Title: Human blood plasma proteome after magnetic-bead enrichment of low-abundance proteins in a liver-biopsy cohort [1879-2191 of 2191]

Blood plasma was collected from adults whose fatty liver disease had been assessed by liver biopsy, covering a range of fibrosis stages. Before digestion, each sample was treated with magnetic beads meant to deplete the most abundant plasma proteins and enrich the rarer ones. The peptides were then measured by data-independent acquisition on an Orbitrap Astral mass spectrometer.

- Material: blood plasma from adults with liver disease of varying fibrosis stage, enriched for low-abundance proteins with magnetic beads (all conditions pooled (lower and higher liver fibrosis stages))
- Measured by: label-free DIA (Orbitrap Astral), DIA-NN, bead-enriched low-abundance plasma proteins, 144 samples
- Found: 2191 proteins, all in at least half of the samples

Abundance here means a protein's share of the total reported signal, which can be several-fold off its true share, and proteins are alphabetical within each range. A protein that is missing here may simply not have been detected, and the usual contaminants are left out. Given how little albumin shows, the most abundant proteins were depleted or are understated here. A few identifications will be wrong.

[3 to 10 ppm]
- Long-chain-fatty-acid--CoA ligase 1 (ACSL1)
- Aldo-keto reductase family 1 member C1 (AKR1C1)
- ADP-ribosylation factor 5 (ARF5)
- Rho GTPase-activating protein 15 (ARHGAP15)
- Cadherin-6 (CDH6)
- Cartilage intermediate layer protein 2 (CILP2)
- Cleavage and polyadenylation specificity factor subunit 6 (CPSF6)
- Deoxyribose-phosphate aldolase (DERA)
- Probable RNA-binding protein EIF1AD (EIF1AD)
- Endothelial cell-selective adhesion molecule (ESAM)
- Exocyst complex component 4 (EXOC4)
- Constitutive coactivator of PPAR-gamma-like protein 1 (FAM120A)
- Protein FAM3C (FAM3C)
- Glutamine--fructose-6-phosphate aminotransferase [isomerizing] 1 (GFPT1)
- GTPase IMAP family member 4 (GIMAP4)
- Guanine nucleotide-binding protein subunit beta-4 (GNB4)
- COP9 signalosome complex subunit 1 (GPS1)
- G-protein-signaling modulator 3 (GPSM3)
- 10 kDa heat shock protein, mitochondrial (HSPE1)
- Cation-independent mannose-6-phosphate receptor (IGF2R)
- Acyl-protein thioesterase 1 (LYPLA1)
- Unconventional myosin-IXb (MYO9B)
- N-alpha-acetyltransferase 20 (NAA20)
- Nicotinate phosphoribosyltransferase (NAPRT)
- Nidogen-2 (NID2)
- Nucleolar protein 56 (NOP56)
- Platelet-derived growth factor D (PDGFD)
- Protein POF1B (POF1B)
- Prolargin (PRELP)
- Apoptosis-associated speck-like protein containing a CARD (PYCARD)
- Large ribosomal subunit protein eL20 (RPL18A)
- Regulation of nuclear pre-mRNA domain-containing protein 1B (RPRD1B)
- Pulmonary surfactant-associated protein B (SFTPB)
- SLAIN motif-containing protein 2 (SLAIN2)
- Transcription factor PU.1 (SPI1)
- Signal recognition particle receptor subunit alpha (SRPRA)
- Syntaxin-5 (STX5)
- Tandem C2 domains nuclear protein (TC2N)
- Thrombospondin-2 (THBS2)
- Tumor necrosis factor-inducible gene 6 protein (TNFAIP6)
- Pancreatic adenocarcinoma up-regulated factor (ZG16B)

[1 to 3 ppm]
- Lactosylceramide 4-alpha-galactosyltransferase (A4GALT)
- Alanine--tRNA ligase, cytoplasmic (AARS1)
- Putative protein-lysine deacylase ABHD14B (ABHD14B)
- Acetylcholinesterase (ACHE)
- Alpha-actinin-4 (ACTN4)
- Double-stranded RNA-specific adenosine deaminase (ADAR)
- Adhesion G protein-coupled receptor E5 (ADGRE5)
- Adhesion G protein-coupled receptor F5 (ADGRF5)
- Adenosine kinase (ADK)
- Arf-GAP domain and FG repeat-containing protein 1 (AGFG1)
- Agrin (AGRN)
- Aminoacyl tRNA synthase complex-interacting multifunctional protein 2 (AIMP2)
- A-kinase anchor protein 12 (AKAP12)
- Alkaline phosphatase, tissue-nonspecific isozyme (ALPL)
- AMP deaminase 2 (AMPD2)
- AP-3 complex subunit mu-1 (AP3M1)
- Arf-GAP with Rho-GAP domain, ANK repeat and PH domain-containing protein 1 (ARAP1)
- Rho GTPase-activating protein 17 (ARHGAP17)
- Rho GTPase-activating protein 30 (ARHGAP30)
- Rho guanine nucleotide exchange factor 2 (ARHGEF2)
- Rho guanine nucleotide exchange factor 7 (ARHGEF7)
- E3 ubiquitin-protein ligase ARIH2 (ARIH2)
- ADP-ribosylation factor-like protein 1 (ARL1)
- ADP-ribosylation factor-like protein 3 (ARL3)
- PRA1 family protein 3 (ARL6IP5)
- ADP-ribosylation factor-like protein 8B (ARL8B)
- Armadillo repeat-containing protein 8 (ARMC8)
- cAMP-regulated phosphoprotein 19 (ARPP19)
- Arrestin-C (ARR3)
- Ecto-ADP-ribosyltransferase 4 (ART4)
- Sarcoplasmic/endoplasmic reticulum calcium ATPase 3 (ATP2A3)
- V-type proton ATPase subunit C 1 (ATP6V1C1)
- V-type proton ATPase subunit D (ATP6V1D)
- Cytoplasmic tyrosine-protein kinase BMX (BMX)
- BCL2/adenovirus E1B 19 kDa protein-interacting protein 2 (BNIP2)
- Serine/threonine-protein kinase B-raf (BRAF)
- Mitotic checkpoint protein BUB3 (BUB3)
- Protein BUD31 homolog (BUD31)
- Calcium-binding and coiled-coil domain-containing protein 1 (CALCOCO1)
- Calcium/calmodulin-dependent protein kinase type II subunit delta (CAMK2D)
- Calpain-2 catalytic subunit (CAPN2)
- Coiled-coil and C2 domain-containing protein 1A (CC2D1A)
- Coiled-coil domain-containing protein 22 (CCDC22)
- Coiled-coil domain-containing protein 9 (CCDC9)
- CD48 antigen (CD48)
- T-cell surface glycoprotein CD8 alpha chain (CD8A)
- Serine/threonine-protein kinase MRCK beta (CDC42BPB)
- Cadherin-related family member 5 (CDHR5)
- Ceramide transfer protein (CERT1)
- Chromodomain-helicase-DNA-binding protein 4 (CHD4)
- Chordin-like protein 2 (CHRDL2)
- Chloride intracellular channel protein 4 (CLIC4)
- CB1 cannabinoid receptor-interacting protein 1 (CNRIP1)
- Bifunctional coenzyme A synthase (COASY)
- Collagen alpha-2(XI) chain (COL11A2)
- Collagen alpha-3(V) chain (COL5A3)
- COP9 signalosome complex subunit 4 (COPS4)
- Coronin-1B (CORO1B)
- Probable serine carboxypeptidase CPVL (CPVL)
- Casein kinase II subunit alpha' (CSNK2A2)
- RNA polymerase II subunit A C-terminal domain phosphatase (CTDP1)
- Lysosomal protective protein (CTSA)
- Cathepsin L2 (CTSV)
- Cullin-1 (CUL1)
- Cullin-2 (CUL2)
- Dynactin subunit 1 (DCTN1)
- DDRGK domain-containing protein 1 (DDRGK1)
- Probable ATP-dependent RNA helicase DDX23 (DDX23)
- Differentially expressed in FDCP 6 homolog (DEF6)
- Protein diaphanous homolog 2 (DIAPH2)
- Disco-interacting protein 2 homolog B (DIP2B)
- DnaJ homolog subfamily C member 17 (DNAJC17)
- DnaJ homolog subfamily C member 7 (DNAJC7)
- Developmentally-regulated GTP-binding protein 1 (DRG1)
- Dual specificity protein phosphatase 3 (DUSP3)
- Dual specificity tyrosine-phosphorylation-regulated kinase 1A (DYRK1A)
- Ethylmalonyl-CoA decarboxylase (ECHDC1)
- Eukaryotic translation elongation factor 1 epsilon-1 (EEF1E1)
- Selenocysteine-specific elongation factor (EEFSEC)
- Ephrin-B1 (EFNB1)
- EH domain-containing protein 4 (EHD4)
- Eukaryotic translation initiation factor 2A (EIF2A)
- ELAV-like protein 1 (ELAVL1)
- Epidermal growth factor receptor substrate 15 (EPS15)
- Endoplasmic reticulum aminopeptidase 2 (ERAP2)
- Erbin (ERBIN)
- Exocyst complex component 2 (EXOC2)
- Exosome complex component RRP46 (EXOSC5)
- Fumarylacetoacetase (FAH)
- Prolyl endopeptidase FAP (FAP)
- Fatty acid synthase (FASN)
- Fermitin family homolog 2 (FERMT2)
- Fascin (FSCN1)
- Galactosylceramide sulfotransferase (GAL3ST1)
- H/ACA ribonucleoprotein complex subunit 1 (GAR1)
- Trifunctional purine biosynthetic protein adenosine-3 (GART)
- Growth arrest-specific protein 7 (GAS7)
- Lysosomal acid glucosylceramidase (GBA1)
- Gamma-glutamylcyclotransferase (GGCT)
- Appetite-regulating hormone (GHRL)
- Glutaredoxin-3 (GLRX3)
- Mannose-1-phosphate guanylyltransferase regulatory subunit alpha (GMPPA)
- Guanine nucleotide-binding protein G(s) subunit alpha isoforms XLas (GNAS)
- Guanine nucleotide-binding protein G(I)/G(S)/G(T) subunit beta-2 (GNB2)
- Golgi membrane protein 1 (GOLM1)
- Gasdermin-A (GSDMA)
- Glycogen synthase kinase-3 beta (GSK3B)
- Glutathione synthetase (GSS)
- Glycogenin-1 (GYG1)
- Granzyme K (GZMK)
- Histone H2A.Z (H2AZ1/H2AZ2)
- Hemoglobin subunit mu (HBM)
- Vigilin (HDLBP)
- Probable E3 ubiquitin-protein ligase HECTD4 (HECTD4)
- HLA class II histocompatibility antigen, DR alpha chain (HLA-DRA)
- Porphobilinogen deaminase (HMBS)
- HMG domain-containing protein 4 (HMGXB4)
- Interferon-induced protein with tetratricopeptide repeats 5 (IFIT5)
- Immunoglobulin heavy variable 3-13 (IGHV3-13)
- Inosine-5'-monophosphate dehydrogenase 2 (IMPDH2)
- Kalirin (KALRN)
- Far upstream element-binding protein 2 (KHSRP)
- Kallikrein-14 (KLK14)
- Kinectin (KTN1)
- Left-right determination factor 2 (LEFTY2)
- Leucine-rich repeat flightless-interacting protein 1 (LRRFIP1)
- Dual specificity mitogen-activated protein kinase kinase 3 (MAP2K3)
- MAP kinase-activated protein kinase 2 (MAPKAPK2)
- MAP kinase-activated protein kinase 3 (MAPKAPK3)
- Methionine adenosyltransferase 2 subunit beta (MAT2B)
- Matrilin-2 (MATN2)
- DNA replication licensing factor MCM3 (MCM3)
- Methyl-CpG-binding protein 2 (MECP2)
- Matrix metalloproteinase-28 (MMP28)
- Macrophage mannose receptor 1 (MRC1)
- Double-strand break repair protein MRE11 (MRE11)
- mRNA turnover protein 4 homolog (MRTO4)
- Protein LYRIC (MTDH)
- Major vault protein (MVP)
- c-Myc-binding protein (MYCBP)
- N-alpha-acetyltransferase 50 (NAA50)
- ATP-dependent (S)-NAD(P)H-hydrate dehydratase (NAXD)
- Condensin complex subunit 1 (NCAPD2)
- Condensin complex subunit 2 (NCAPH)
- Ubiquitin-like protein NEDD8 (NEDD8)
- Serine/threonine-protein kinase Nek7 (NEK7)
- Omega-amidase NIT2 (NIT2)
- Neurogenic locus notch homolog protein 3 (NOTCH3)
- 5'(3')-deoxyribonucleotidase, cytosolic type (NT5C)
- Olfactomedin-like protein 2A (OLFML2A)
- Deubiquitinase OTUD6B (OTUD6B)
- Bifunctional phosphoribosylaminoimidazole carboxylase/phosphoribosylaminoimidazole succinocarboxamide synthetase (PAICS)
- cGMP-specific 3',5'-cyclic phosphodiesterase (PDE5A)
- 6-phosphogluconolactonase (PGLS)
- Phosphoacetylglucosamine mutase (PGM3)
- Phosphorylated adapter RNA export protein (PHAX)
- Prohibitin-2 (PHB2)
- 14 kDa phosphohistidine phosphatase (PHPT1)
- Phospholipase B-like 1 (PLBD1)
- Plexin-B2 (PLXNB2)
- Phosphomannomutase 2 (PMM2)
- Phostensin (PPP1R18)
- Serine/threonine-protein phosphatase 2A 65 kDa regulatory subunit A beta isoform (PPP2R1B)
- Serine/threonine-protein phosphatase 5 (PPP5C)
- Serine/threonine-protein phosphatase 6 catalytic subunit (PPP6C)
- Thioredoxin-dependent peroxide reductase, mitochondrial (PRDX3)
- cAMP-dependent protein kinase type II-beta regulatory subunit (PRKAR2B)
- Ribose-phosphate pyrophosphokinase 2 (PRPS2)
- Peroxiredoxin-like 2A (PRXL2A)
- Proactivator polypeptide-like 1 (PSAPL1)
- Proteasome subunit alpha type-2 (PSMA2)
- Proteasome subunit beta type-2 (PSMB2)
- Proteasome subunit beta type-3 (PSMB3)
- Proteasome subunit beta type-4 (PSMB4)
- 26S proteasome regulatory subunit 6B (PSMC4)
- 26S proteasome non-ATPase regulatory subunit 8 (PSMD8)
- Proteasome assembly chaperone 1 (PSMG1)
- Focal adhesion kinase 1 (PTK2)
- Serine/threonine-protein phosphatase 2A activator (PTPA)
- Receptor-type tyrosine-protein phosphatase S (PTPRS)
- Ras-related protein Rab-1A (RAB1A)
- Ras-related protein Rab-32 (RAB32)
- Ras-related protein Rab-5B (RAB5B)
- Ras-related protein Rab-6B (RAB6B)
- Double-strand-break repair protein rad21 homolog (RAD21)
- RNA-binding protein 25 (RBM25)
- CapZ-interacting protein (RCSD1)
- RalBP1-associated Eps domain-containing protein 1 (REPS1)
- Regulator of G-protein signaling 14 (RGS14)
- Blood group Rh(CE) polypeptide (RHCE/RHD)
- GTP-binding protein Rheb (RHEB)
- Rho family-interacting cell polarization regulator 2 (RIPOR2)
- Roundabout homolog 4 (ROBO4)
- Large ribosomal subunit protein uL5 (RPL11)
- Large ribosomal subunit protein eL19 (RPL19)
- Small ribosomal subunit protein eS26 (RPS26)
- Ribosomal protein S6 kinase alpha-3 (RPS6KA3)
- Reticulon-4 (RTN4)
- Sterile alpha motif domain-containing protein 9 (SAMD9)
- Deoxynucleoside triphosphate triphosphohydrolase SAMHD1 (SAMHD1)
- Sec1 family domain-containing protein 1 (SCFD1)
- Vesicle-trafficking protein SEC22b (SEC22B)
- Septin-8 (SEPTIN8)
- Serpin A12 (SERPINA12)
- Serpin B6 (SERPINB6)
- Actin-histidine N-methyltransferase (SETD3)
- Splicing factor 3B subunit 3 (SF3B3)
- Splicing factor 3B subunit 4 (SF3B4)
- Endophilin-B2 (SH3GLB2)
- Nucleotide exchange factor SIL1 (SIL1)
- Choline transporter-like protein 2 (SLC44A2)
- Protein SLFN14 (SLFN14)
- SWI/SNF-related matrix-associated actin-dependent regulator of chromatin subfamily A member 5 (SMARCA5)
- SNARE-associated protein Snapin (SNAPIN)
- U2 small nuclear ribonucleoprotein A' (SNRPA1)
- U2 small nuclear ribonucleoprotein B'' (SNRPB2)
- Sorting nexin-1 (SNX1)
- Sorting nexin-18 (SNX18)
- SLIT-ROBO Rho GTPase-activating protein 2 (SRGAP2)
- Signal recognition particle subunit SRP72 (SRP72)
- Serine/arginine repetitive matrix protein 1 (SRRM1)
- Serine/arginine-rich splicing factor 11 (SRSF11)
- Double-stranded RNA-binding protein Staufen homolog 1 (STAU1)
- Serine/threonine-protein kinase 38 (STK38)
- Transcription elongation factor SPT5 (SUPT5H)
- Transport and Golgi organization protein 2 homolog (TANGO2)
- TAR DNA-binding protein 43 (TARDBP)
- Transforming growth factor beta-1-induced transcript 1 protein (TGFB1I1)
- Thyroid hormone receptor-associated protein 3 (THRAP3)
- Thrombospondin type-1 domain-containing protein 4 (THSD4)
- Thy-1 membrane glycoprotein (THY1)
- Cytotoxic granule associated RNA binding protein TIA1 (TIA1)
- Toll-interacting protein (TOLLIP)
- Mitochondrial import receptor subunit TOM34 (TOMM34)
- Torsin-2A (TOR2A)
- Trem-like transcript 1 protein (TREML1)
- Cdc42-interacting protein 4 (TRIP10)
- TSC22 domain family protein 4 (TSC22D4)
- Translin (TSN)
- Tubulin--tyrosine ligase-like protein 12 (TTLL12)
- Tubulin beta-6 chain (TUBB6)
- Thioredoxin domain-containing protein 17 (TXNDC17)
- U2 snRNP-associated SURP motif-containing protein (U2SURP)
- Ubiquitin-conjugating enzyme E2 K (UBE2K)
- Ubiquilin-1 (UBQLN1)
- UDP-glucuronosyltransferase 2B4 (UGT2B4)
- Uridine 5'-monophosphate synthase (UMPS)
- Regulator of nonsense transcripts 2 (UPF2)
- Ubiquitin carboxyl-terminal hydrolase 39 (USP39)
- Vitelline membrane outer layer protein 1 homolog (VMO1)
- Pantetheine hydrolase VNN2 (VNN2)
- Vacuolar protein sorting-associated protein 33B (VPS33B)
- Putative WAS protein family homolog 3 (WASH3P/WASH2P)
- WD repeat-containing protein 26 (WDR26)
- Exportin-1 (XPO1)
- Exportin-7 (XPO7)
- X-ray repair cross-complementing protein 5 (XRCC5)
- 5'-3' exoribonuclease 2 (XRN2)

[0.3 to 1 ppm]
- Large proline-rich protein BAG6 (BAG6)
- Collagen alpha-2(I) chain (COL1A2)
- Coatomer subunit gamma-1 (COPG1)
- ATP-dependent RNA helicase DHX29 (DHX29)
- Phenylalanine--tRNA ligase beta subunit (FARSB)
- Glutathione S-transferase Mu 3 (GSTM3)
- Ragulator complex protein LAMTOR1 (LAMTOR1)
- Unconventional myosin-Ic (MYO1C)
- P2X purinoceptor 1 (P2RX1)
- Plexin-A4 (PLXNA4)
- Lysosomal Pro-X carboxypeptidase (PRCP)
- Stabilin-1 (STAB1)
- Trans-Golgi network integral membrane protein 2 (TGOLN2)
- Vacuolar protein sorting-associated protein 26A (VPS26A)